Title: CHC2 Clathrin heavy chain 2, Arabidopsis thaliana

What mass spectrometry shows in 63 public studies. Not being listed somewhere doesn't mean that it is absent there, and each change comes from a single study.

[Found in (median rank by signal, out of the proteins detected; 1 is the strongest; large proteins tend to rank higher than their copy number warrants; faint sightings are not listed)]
* cell suspension culture: no. 41 of 4800 (1 study)
* leaf epidermis (Arabidopsis thaliana with Fusarium graminearum): no. 100 of 3600 (1 study)
* root: no. 300 of 5700 (6 studies, 54 to 1000)
* embryo: no. 210 of 1900 (1 study)
* seedling: no. 520 of 3800 (17 studies, middle half 280 to 1200)
* seedling (Arabidopsis thaliana with Actinacidiphila cocklensis): no. 480 of 2400 (1 study)
* rosette: no. 560 of 3100 (4 studies, 140 to 2400)
* seedling (Arabidopsis thaliana with Actinacidiphila bryophytorum): no. 520 of 2400 (1 study)
* seed: no. 420 of 1400 (3 studies, 350 to 970)
* leaf trichomes: no. 400 of 940 (1 study)
* whole plant: no. 1000 of 4600 (5 studies, 110 to 5200)
* shoot: no. 1100 of 4400 (5 studies, 190 to 1800)
* leaf: no. 900 of 2700 (8 studies, middle half 480 to 1100)
* cultured cells: no. 1300 of 3500 (3 studies, 310 to 1600)
* leaf epidermis: no. 1300 of 3700 (1 study)
* mature pollen: no. 1600 of 3700 (1 study)
* dry seed: no. 1400 of 2800 (1 study)

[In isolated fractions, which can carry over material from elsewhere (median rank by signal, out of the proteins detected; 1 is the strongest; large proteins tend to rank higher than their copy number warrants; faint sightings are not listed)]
* cultured cells, clathrin-coated vesicles: no. 1 of 3400 (1 study)
* root, plasma membrane: no. 12 of 4800 (1 study)
* cotyledon, soluble fraction: no. 10 of 1800 (1 study)
* leaf nuclei, nuclear extract: no. 64 of 1600 (1 study)
* leaf, cell wall: no. 140 of 2300 (1 study)
* inflorescence, nuclei-enriched extract: no. 240 of 3200 (1 study)
* leaf, membranes: no. 430 of 2600 (1 study)
* chloroplasts: no. 700 of 3700 (1 study)
* shoot, thylakoids: no. 680 of 2600 (1 study)
* cell suspension culture, soluble fraction: no. 1500 of 6000 (1 study)

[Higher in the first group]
* rosette leaves of hydroponically grown Arabidopsis thaliana Col-0 plants | iron deficiency vs control | 2.2-fold (n=4)
* leaves of 28-day-old Arabidopsis thaliana plants | pNHP1 line vs wild type | 1.8-fold (n=3)
* leaves of 28-day-old Arabidopsis thaliana plants | pNHP2 line vs wild type | 1.7-fold (n=3)

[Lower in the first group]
* seeds of Arabidopsis thaliana Col-0 | 48 h vs 26 h after imbibition | 2.2-fold (n=3)
* seeds of Arabidopsis thaliana Col-0 | 72 h vs 48 h after imbibition | 2.3-fold (n=3)